## IHD1 Induced during hyphae development protein 1, Candida albicans [Q5A8I8]

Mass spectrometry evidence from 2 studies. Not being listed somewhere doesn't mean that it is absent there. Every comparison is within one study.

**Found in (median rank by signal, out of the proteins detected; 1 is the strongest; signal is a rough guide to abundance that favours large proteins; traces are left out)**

bone marrow-derived macrophages (Mus musculus with Candida albicans)	no. 1800 of 9300 (1 study)
cultured cells	no. 3200 of 4600 (1 study)

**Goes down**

Candida albicans cells | gid5 deletion vs wild type | 2.8× (n=3)
Candida albicans cells | 60 min copper stress vs before copper, wild type | 1.8× (n=2)